Cricetulus griseus I79_010042 – RNA-binding protein 27

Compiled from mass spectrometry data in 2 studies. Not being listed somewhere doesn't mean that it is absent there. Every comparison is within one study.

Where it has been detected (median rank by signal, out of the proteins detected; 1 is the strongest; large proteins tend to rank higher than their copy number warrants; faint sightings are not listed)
CHO-K1GS cells | rank 2700 of 4700 (1 study)
CHO-K1 cells | rank 3700 of 5500 (1 study)

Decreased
non-antibody-producing CHO-K1GS cells grown in shake-flask culture | stationary phase (168 h) vs exponential growth phase (96 h) | 1.8× (n=4)